Cytochrome P450 7A1 (Cyp7a1), Mus musculus

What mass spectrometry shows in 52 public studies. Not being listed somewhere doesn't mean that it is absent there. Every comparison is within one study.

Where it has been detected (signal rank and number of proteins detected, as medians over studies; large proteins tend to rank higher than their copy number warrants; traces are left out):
liver	no. 2500 of 5700 (44 studies, middle half 2200 to 2900)
hepatocytes	no. 4100 of 7100 (2 studies, 2900 to 5300)

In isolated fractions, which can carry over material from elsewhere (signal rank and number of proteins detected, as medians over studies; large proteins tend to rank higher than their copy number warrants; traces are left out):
liver, mitochondria	no. 750 of 2700 (1 study)

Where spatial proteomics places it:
cytoplasm (UniProt gives endoplasmic reticulum and microsome membrane)	liver

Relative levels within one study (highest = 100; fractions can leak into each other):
liver 100, brain 11, kidney 10

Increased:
IMT vs vehicle, both on a chow diet — liver tissue of adult male C57BL/6N mice on a chow diet — 1.9x (n=3)
IMT vs vehicle, both on a chow diet — ultrapure mitochondria isolated from liver of adult male C57BL/6N mice on a chow diet — 1.7x (n=3)
high-fat diet vs normal chow diet — liver of adult male C57BL/6J mice — 3x (n=2)
4 weeks vs 1 week of age — liver of C57BL/6J mice — 4.4x (n=10)

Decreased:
Lrrc58 siRNA B vs scramble siRNA — primary hepatocytes isolated from mouse liver, cultured — 1.4x (n=5)
DEN-induced tumor vs saline-treated liver — mitochondria isolated from liver of adult C3H/HeJ mice — 7.4x (n=8)
DEN-induced tumor vs nontumor tissue of DEN-treated mice — mitochondria isolated from liver of adult C3H/HeJ mice — 6.3x (n=9)
SEKI melanoma xenograft cachexia vs tumour-free controls, females — liver of BALB/c nude mice — 1.4x (n=2)
C26 tumour-bearing cachexia vs PBS control, both vehicle-treated — liver of adult male CD2F1 mice — 5.3x (n=4)
long-acting glucagon analogue vs vehicle, chow diet — liver of mice — quantified only in chow vehicle (n=4)
partial hepatectomy vs control — liver of mice — 1.6x (n=7)
high-fat diet vs normal chow diet — liver of mice — 3.3x (n=8)

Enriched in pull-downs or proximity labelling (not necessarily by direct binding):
PROX1 pull-down vs control IgG — anti-PROX1 and control IgG chromatin pull-downs from crosslinked nuclear extracts of liver of adult C57BL/6N mice — quantified only in PROX1 (n=4)

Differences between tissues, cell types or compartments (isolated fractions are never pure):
lobule layer 8 vs lobule layer 1 — hepatocytes sorted by CD73 and E-cadherin from mouse liver — quantified only in Layer 1 (n=5)
liver vs brain — Mus musculus — 9.1x higher (n=2)